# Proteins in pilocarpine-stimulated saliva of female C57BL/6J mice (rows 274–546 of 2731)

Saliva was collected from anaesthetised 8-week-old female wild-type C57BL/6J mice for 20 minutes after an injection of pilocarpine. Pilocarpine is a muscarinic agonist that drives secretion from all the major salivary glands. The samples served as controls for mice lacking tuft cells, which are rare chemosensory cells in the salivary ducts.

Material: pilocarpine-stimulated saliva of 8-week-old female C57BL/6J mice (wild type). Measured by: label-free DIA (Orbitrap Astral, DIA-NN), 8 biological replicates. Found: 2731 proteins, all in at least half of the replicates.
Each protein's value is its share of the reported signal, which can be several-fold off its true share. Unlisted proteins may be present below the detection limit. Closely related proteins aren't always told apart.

| rank | gene | protein name | amount (ppm) |
| --- | --- | --- | --- |
| 274 | Gc | Vitamin D-binding protein | 240 |
| 275 | Ngf | Beta-nerve growth factor | 240 |
| 276 | Klk1b1 | Kallikrein 1-related peptidase b1 | 240 |
| 277 | Ppib | Peptidyl-prolyl cis-trans isomerase B | 240 |
| 278 | Pof1b | Protein POF1B | 240 |
| 279 | Tubb4b | Tubulin beta-4B chain | 240 |
| 280 | Pycard | Apoptosis-associated speck-like protein containing a CARD | 240 |
| 281 | Sptan1 | Spectrin alpha chain, non-erythrocytic 1 | 240 |
| 282 | Hprt1 | Hypoxanthine-guanine phosphoribosyltransferase | 240 |
| 283 | Cap1 | Adenylyl cyclase-associated protein 1 | 240 |
| 284 | Klk1b3 | Kallikrein 1-related peptidase b3 | 240 |
| 285 | Fga | Fibrinogen alpha chain | 230 |
| 286 | Pgls | 6-phosphogluconolactonase | 230 |
| 287 | Wfdc2 | WAP four-disulfide core domain protein 2 | 230 |
| 288 | Fgb | Fibrinogen beta chain | 230 |
| 289 | Pgam1 | Phosphoglycerate mutase 1 | 230 |
| 290 | Fth1 | Ferritin heavy chain | 220 |
| 291 | Ywhag | 14-3-3 protein gamma | 220 |
| 292 | Csta | Cystatin-A | 220 |
| 293 | Tmprss11d | Transmembrane protease serine 11D | 220 |
| 294 | Cs | Citrate synthase, mitochondrial | 220 |
| 295 | Myh9 | Myosin-9 | 220 |
| 296 | Trap1 | Heat shock protein 75 kDa, mitochondrial | 220 |
| 297 | Scgb2b24 | Secretoglobin family 2B member 24 | 220 |
| 298 | H1-4 | Histone H1.4 | 220 |
| 299 | Ptgr1 | Prostaglandin reductase 1 | 220 |
| 300 | Tgm1 | Protein-glutamine gamma-glutamyltransferase K | 220 |
| 301 | Psma2 | Proteasome subunit alpha type-2 | 220 |
| 302 | Lta4h | Leukotriene A-4 hydrolase | 220 |
| 303 | A1bg | Alpha-1B-glycoprotein | 220 |
| 304 | Npc2 | NPC intracellular cholesterol transporter 2 | 210 |
| 305 | Xdh | Xanthine dehydrogenase/oxidase | 210 |
| 306 | Krt87 | Keratin, type II cuticular 87 | 210 |
| 307 | Glo1 | Lactoylglutathione lyase | 210 |
| 308 | Clic1 | Chloride intracellular channel protein 1 | 210 |
| 309 | Chi3l1 | Chitinase-3-like protein 1 | 210 |
| 310 | Dmbt1 | Scavenger receptor cysteine-rich domain-containing protein DMBT1 | 210 |
| 311 | Lyg1 | Lysozyme g-like protein 1 | 210 |
| 312 | Pygl | Glycogen phosphorylase, liver form | 210 |
| 313 | Ranbp9 | Ran-binding protein 9 | 210 |
| 314 | Rpl14 | Large ribosomal subunit protein eL14 | 200 |
| 315 | S100a6 | Protein S100-A6 | 200 |
| 316 | Rbp2 | Retinol-binding protein 2 | 200 |
| 317 | Mug1 | Murinoglobulin-1 | 200 |
| 318 | Abcb6 | ATP-binding cassette sub-family B member 6 | 200 |
| 319 | Arpc3 | Actin-related protein 2/3 complex subunit 3 | 200 |
| 320 | Scgb1c1 | Secretoglobin family 1C member 1 | 200 |
| 321 | Dpp3 | Dipeptidyl peptidase 3 | 200 |
| 322 | Nme1 | Nucleoside diphosphate kinase A | 200 |
| 323 | Ppl | Periplakin | 200 |
| 324 | Myh14 | Myosin-14 | 200 |
| 325 | Actr3 | Actin-related protein 3 | 200 |
| 326 | Calr | Calreticulin | 200 |
| 327 | Cpa4 | Carboxypeptidase A4 | 200 |
| 328 | Rnh1 | Ribonuclease inhibitor | 200 |
| 329 | Tpm4 | Tropomyosin alpha-4 chain | 200 |
| 330 | Serpinc1 | Antithrombin-III | 190 |
| 331 | Gnai2 | Guanine nucleotide-binding protein G(i) subunit alpha-2 | 190 |
| 332 | Rps9 | Small ribosomal subunit protein uS4 | 190 |
| 333 | Cotl1 | Coactosin-like protein | 190 |
| 334 | Slc25a5 | ADP/ATP translocase 2 | 190 |
| 335 | Psme1 | Proteasome activator complex subunit 1 | 190 |
| 336 | Rab5a | Ras-related protein Rab-5A | 190 |
| 337 | Eef1g | Elongation factor 1-gamma | 190 |
| 338 | Psmd8 | 26S proteasome non-ATPase regulatory subunit 8 | 190 |
| 339 | Psmb1 | Proteasome subunit beta type-1 | 190 |
| 340 | Hp | Haptoglobin | 180 |
| 341 | Ctsb | Cathepsin B | 180 |
| 342 | Hsp90aa1 | Heat shock protein HSP 90-alpha | 180 |
| 343 | Mmp9 | Matrix metalloproteinase-9 | 180 |
| 344 | Them5 | Acyl-coenzyme A thioesterase THEM5 | 180 |
| 345 | Serpine2 | Glia-derived nexin | 180 |
| 346 | Npepps | Puromycin-sensitive aminopeptidase | 180 |
| 347 | Lamp2 | Lysosome-associated membrane glycoprotein 2 | 180 |
| 348 | Krt80 | Keratin, type II cytoskeletal 80 | 180 |
| 349 | Man1a1 | Mannosyl-oligosaccharide 1,2-alpha-mannosidase IA | 180 |
| 350 | Msn | Moesin | 180 |
| 351 | Cyp2f2 | Cytochrome P450 2F2 | 180 |
| 352 | Cp | Ceruloplasmin | 180 |
| 353 | Psma7 | Proteasome subunit alpha type-7 | 180 |
| 354 | Rpl6 | Large ribosomal subunit protein eL6 | 180 |
| 355 | Atp5f1b | ATP synthase F(1) complex catalytic subunit beta, mitochondrial | 180 |
| 356 | Rnase2b | Ribonuclease 2B | 180 |
| 357 | Arf5 | ADP-ribosylation factor 5 | 170 |
| 358 | Cavin1 | Caveolae-associated protein 1 | 170 |
| 359 | Klk1b24 | Kallikrein 1-related peptidase b24 | 170 |
| 360 | Cast | Calpastatin | 170 |
| 361 | Mup20 | Major urinary protein 20 | 170 |
| 362 | Eif5a | Eukaryotic translation initiation factor 5A-1 | 170 |
| 363 | Glul | Glutamine synthetase | 170 |
| 364 | Anxa7 | Annexin A7 | 170 |
| 365 | Vim | Vimentin | 170 |
| 366 | Cpe | Carboxypeptidase E | 170 |
| 367 | Plet1 | Placenta-expressed transcript 1 protein | 170 |
| 368 | Eif2s3x | Eukaryotic translation initiation factor 2 subunit 3, X-linked | 170 |
| 369 | Igkc | Immunoglobulin kappa constant | 160 |
| 370 | Hsp90b1 | Endoplasmin | 160 |
| 371 | Pcbp1 | Poly(rC)-binding protein 1 | 160 |
| 372 | Cstb | Cystatin-B | 160 |
| 373 | Apoh | Beta-2-glycoprotein 1 | 160 |
| 374 | Pdia6 | Protein disulfide-isomerase A6 | 160 |
| 375 | Serpinb2 | Plasminogen activator inhibitor 2, macrophage | 160 |
| 376 | Snrpb/Snrpn | Small nuclear ribonucleoprotein-associated protein B | 160 |
| 377 | Ighg2b | Immunoglobulin heavy constant gamma 2B | 160 |
| 378 | Dynll1 | Dynein light chain 1, cytoplasmic | 160 |
| 379 | Nccrp1 | F-box only protein 50 | 160 |
| 380 | Eif6 | Eukaryotic translation initiation factor 6 | 160 |
| 381 | Capza2 | F-actin-capping protein subunit alpha-2 | 160 |
| 382 | Sh3bgrl3 | SH3 domain-binding glutamic acid-rich-like protein 3 | 160 |
| 383 | Cct3 | T-complex protein 1 subunit gamma | 160 |
| 384 | Vcl | Vinculin | 160 |
| 385 | Atox1 | Copper transport protein ATOX1 | 160 |
| 386 | Pam | Peptidyl-glycine alpha-amidating monooxygenase | 160 |
| 387 | Serpinb8 | Serpin B8 | 160 |
| 388 | Trex2 | Three prime repair exonuclease 2 | 160 |
| 389 | Man2b1 | Lysosomal alpha-mannosidase | 160 |
| 390 | Rpl30 | Large ribosomal subunit protein eL30 | 160 |
| 391 | Pnliprp1 | Inactive pancreatic lipase-related protein 1 | 150 |
| 392 | Rps25 | Small ribosomal subunit protein eS25 | 150 |
| 393 | Tmprss11a | Transmembrane protease serine 11A | 150 |
| 394 | Pla2g7 | Platelet-activating factor acetylhydrolase | 150 |
| 395 | Fdps | Farnesyl pyrophosphate synthase | 150 |
| 396 | Gsr | Glutathione reductase, mitochondrial | 150 |
| 397 | Bpifb1 | BPI fold-containing family B member 1 | 150 |
| 398 | Rps15a | Small ribosomal subunit protein uS8 | 150 |
| 399 | Rpl27a | Large ribosomal subunit protein uL15 | 150 |
| 400 | Dsg1b | Desmoglein-1-beta | 150 |
| 401 | Psma6 | Proteasome subunit alpha type-6 | 150 |
| 402 | Plbd1 | Phospholipase B-like 1 | 150 |
| 403 | Dusp14 | Dual specificity protein phosphatase 14 | 150 |
| 404 | Capns2 | Calpain small subunit 2 | 150 |
| 405 | Lypd5 | Ly6/PLAUR domain-containing protein 5 | 150 |
| 406 | H1-5 | Histone H1.5 | 150 |
| 407 | Myl12b | Myosin regulatory light chain 12B | 150 |
| 408 | Plg | Plasminogen | 140 |
| 409 | Arrdc2 | Arrestin domain-containing protein 2 | 140 |
| 410 | Alox12b | Arachidonate 12-lipoxygenase, 12R-type | 140 |
| 411 | Agr2 | Anterior gradient protein 2 homolog | 140 |
| 412 | Uba1 | Ubiquitin-like modifier-activating enzyme 1 | 140 |
| 413 | Rpl7 | Large ribosomal subunit protein uL30 | 140 |
| 414 | Cdc42 | Cell division control protein 42 homolog | 140 |
| 415 | Rps11 | Small ribosomal subunit protein uS17 | 140 |
| 416 | Rbm3 | RNA-binding protein 3 | 140 |
| 417 | Txndc17 | Thioredoxin domain-containing protein 17 | 140 |
| 418 | Rab11b | Ras-related protein Rab-11B | 140 |
| 419 | Serpinb10 | Serpin B10 | 140 |
| 420 | Rps2 | Small ribosomal subunit protein uS5 | 140 |
| 421 | Rps7 | Small ribosomal subunit protein eS7 | 140 |
| 422 | Retnlg | Resistin-like gamma | 140 |
| 423 | Nucb2 | Nucleobindin-2 | 140 |
| 424 | Rab7a | Ras-related protein Rab-7a | 140 |
| 425 | Park7 | Parkinson disease protein 7 homolog | 140 |
| 426 | Psma4 | Proteasome subunit alpha type-4 | 140 |
| 427 | Idi2 | Isopentenyl-diphosphate delta-isomerase 2 | 140 |
| 428 | Krt34 | Keratin, type I cuticular Ha4 | 140 |
| 429 | Cars1 | Cysteine--tRNA ligase, cytoplasmic | 140 |
| 430 | Dsg3 | Desmoglein-3 | 140 |
| 431 | Slfn14 | Protein SLFN14 | 140 |
| 432 | Nherf1 | Na(+)/H(+) exchange regulatory cofactor NHE-RF1 | 140 |
| 433 | Tppp3 | Tubulin polymerization-promoting protein family member 3 | 130 |
| 434 | Rps3a | Small ribosomal subunit protein eS1 | 130 |
| 435 | Capzb | F-actin-capping protein subunit beta | 130 |
| 436 | Eef1b | Elongation factor 1-beta | 130 |
| 437 | Psmb4 | Proteasome subunit beta type-4 | 130 |
| 438 | Flna | Filamin-A | 130 |
| 439 | Nhlrc2 | NHL repeat-containing protein 2 | 130 |
| 440 | Rpl22 | Large ribosomal subunit protein eL22 | 130 |
| 441 | Gars1 | Glycine--tRNA ligase | 130 |
| 442 | Cbr3 | Carbonyl reductase [NADPH] 3 | 130 |
| 443 | Ywhab | 14-3-3 protein beta/alpha | 130 |
| 444 | Eef1d | Elongation factor 1-delta | 130 |
| 445 | Ctsl | Procathepsin L | 130 |
| 446 | Asprv1 | Retroviral-like aspartic protease 1 | 130 |
| 447 | H2az1/H2az2 | Histone H2A.Z | 130 |
| 448 | Gsdmc | Gasdermin-C | 130 |
| 449 | Rpl27 | Large ribosomal subunit protein eL27 | 130 |
| 450 | Aldh3b2 | Aldehyde dehydrogenase family 3 member B2 | 130 |
| 451 | Hagh | Hydroxyacylglutathione hydrolase, mitochondrial | 130 |
| 452 | Rps6 | Small ribosomal subunit protein eS6 | 130 |
| 453 | Nrdc | Nardilysin | 130 |
| 454 | Ces1d | Carboxylesterase 1D | 120 |
| 455 | Rac2 | Ras-related C3 botulinum toxin substrate 2 | 120 |
| 456 | Rpl12 | Large ribosomal subunit protein uL11 | 120 |
| 457 | Cycs | Cytochrome c, somatic | 120 |
| 458 | Cct8 | T-complex protein 1 subunit theta | 120 |
| 459 | Arhgdib | Rho GDP-dissociation inhibitor 2 | 120 |
| 460 | Klk1b21 | Kallikrein 1-related peptidase b21 | 120 |
| 461 | Hspe1 | 10 kDa heat shock protein, mitochondrial | 120 |
| 462 | Atp6v1a | V-type proton ATPase catalytic subunit A | 120 |
| 463 | Fasn | Fatty acid synthase | 120 |
| 464 | Rnpep | Aminopeptidase B | 120 |
| 465 | Twf1 | Twinfilin-1 | 120 |
| 466 | Cmpk1 | UMP-CMP kinase | 120 |
| 467 | Ganab | Neutral alpha-glucosidase AB | 120 |
| 468 | Il36a | Interleukin-36 alpha | 120 |
| 469 | Gpld1 | Phosphatidylinositol-glycan-specific phospholipase D | 120 |
| 470 | Map3k3 | Mitogen-activated protein kinase kinase kinase 3 | 120 |
| 471 | Vdac1 | Non-selective voltage-gated ion channel VDAC1 | 120 |
| 472 | Set | Protein SET | 120 |
| 473 | Akr1e2 | 1,5-anhydro-D-fructose reductase | 120 |
| 474 | Krt35 | Keratin, type I cuticular Ha5 | 110 |
| 475 | Alox15 | Polyunsaturated fatty acid lipoxygenase ALOX15 | 110 |
| 476 | Impa1 | Inositol monophosphatase 1 | 110 |
| 477 | Psmb5 | Proteasome subunit beta type-5 | 110 |
| 478 | Rps12 | Small ribosomal subunit protein eS12 | 110 |
| 479 | Tln1 | Talin-1 | 110 |
| 480 | Tpt1 | Translationally-controlled tumor protein | 110 |
| 481 | Nqo1 | NAD(P)H dehydrogenase [quinone] 1 | 110 |
| 482 | Prss27 | Serine protease 27 | 110 |
| 483 | Ttc38 | Tetratricopeptide repeat protein 38 | 110 |
| 484 | Krt18 | Keratin, type I cytoskeletal 18 | 110 |
| 485 | Rpl10a | Large ribosomal subunit protein uL1 | 110 |
| 486 | Nutf2 | Nuclear transport factor 2 | 110 |
| 487 | Ube2v1 | Ubiquitin-conjugating enzyme E2 variant 1 | 110 |
| 488 | Gnb2 | Guanine nucleotide-binding protein G(I)/G(S)/G(T) subunit beta-2 | 110 |
| 489 | Rpsa | Small ribosomal subunit protein uS2 | 110 |
| 490 | Arf3/Arf1 | ADP-ribosylation factor 3 | 110 |
| 491 | Psma3 | Proteasome subunit alpha type-3 | 110 |
| 492 | Psmb6 | Proteasome subunit beta type-6 | 110 |
| 493 | Hnrnpk | Heterogeneous nuclear ribonucleoprotein K | 110 |
| 494 | Hmgb2 | High mobility group protein B2 | 110 |
| 495 | Psmb7 | Proteasome subunit beta type-7 | 110 |
| 496 | Rhoa | Transforming protein RhoA | 110 |
| 497 | Rpl5 | Large ribosomal subunit protein uL18 | 110 |
| 498 | Plec | Plectin | 110 |
| 499 | Iqgap1 | Ras GTPase-activating-like protein IQGAP1 | 110 |
| 500 | Pabpc1 | Polyadenylate-binding protein 1 | 110 |
| 501 | Rps14 | Small ribosomal subunit protein uS11 | 100 |
| 502 | Atp6v1b2 | V-type proton ATPase subunit B, brain isoform | 100 |
| 503 | Rad23b | UV excision repair protein RAD23 homolog B | 100 |
| 504 | Akr1a1 | Aldo-keto reductase family 1 member A1 | 100 |
| 505 | Chit1 | Chitotriosidase-1 | 100 |
| 506 | Fam3d | Protein FAM3D | 100 |
| 507 | Pnp | Purine nucleoside phosphorylase | 100 |
| 508 | Gstm2 | Glutathione S-transferase Mu 2 | 100 |
| 509 | Rap1b | Ras-related protein Rap-1b | 100 |
| 510 | Dsg2 | Desmoglein-2 | 100 |
| 511 | Cltc | Clathrin heavy chain 1 | 100 |
| 512 | Gba1 | Lysosomal acid glucosylceramidase | 100 |
| 513 | Grn | Progranulin | 100 |
| 514 | Pld3 | 5'-3' exonuclease PLD3 | 100 |
| 515 | Lats2 | Serine/threonine-protein kinase LATS2 | 100 |
| 516 | Rps13 | Small ribosomal subunit protein uS15 | 100 |
| 517 | Ncl | Nucleolin | 100 |
| 518 | Ppa1 | Inorganic pyrophosphatase | 100 |
| 519 | Ppp3ca | Protein phosphatase 3 catalytic subunit alpha | 100 |
| 520 | Gltp | Glycolipid transfer protein | 99 |
| 521 | Ptma | Prothymosin alpha | 98 |
| 522 | Uchl3 | Ubiquitin carboxyl-terminal hydrolase isozyme L3 | 97 |
| 523 | Lypd3 | Ly6/PLAUR domain-containing protein 3 | 97 |
| 524 | Fkbp15 | FK506-binding protein 15 | 97 |
| 525 | Mgll | Monoglyceride lipase | 97 |
| 526 | Klk8 | Kallikrein-8 | 97 |
| 527 | Rpl18 | Large ribosomal subunit protein eL18 | 97 |
| 528 | Sod2 | Superoxide dismutase [Mn], mitochondrial | 96 |
| 529 | Rpl11 | Large ribosomal subunit protein uL5 | 96 |
| 530 | Rps26 | Small ribosomal subunit protein eS26 | 96 |
| 531 | Rpl13 | Large ribosomal subunit protein eL13 | 96 |
| 532 | Cd177 | CD177 antigen | 96 |
| 533 | Flnc | Filamin-C | 96 |
| 534 | Psmb2 | Proteasome subunit beta type-2 | 95 |
| 535 | Rpl26 | Large ribosomal subunit protein uL24 | 94 |
| 536 | Dnpep | Aspartyl aminopeptidase | 94 |
| 537 | Hspd1 | 60 kDa heat shock protein, mitochondrial | 94 |
| 538 | Hnrnpab | Heterogeneous nuclear ribonucleoprotein A/B | 93 |
| 539 | Gatd1 | Glutamine amidotransferase-like class 1 domain-containing protein 1 | 93 |
| 540 | Gda | Guanine deaminase | 93 |
| 541 | Rpl19 | Large ribosomal subunit protein eL19 | 92 |
| 542 | Rpl8 | Large ribosomal subunit protein uL2 | 92 |
| 543 | Muc13 | Mucin-13 | 92 |
| 544 | Hnrnpa2b1 | Heterogeneous nuclear ribonucleoproteins A2/B1 | 92 |
| 545 | Rps16 | Small ribosomal subunit protein uS9 | 91 |
| 546 | Rplp0 | Large ribosomal subunit protein uL10 | 91 |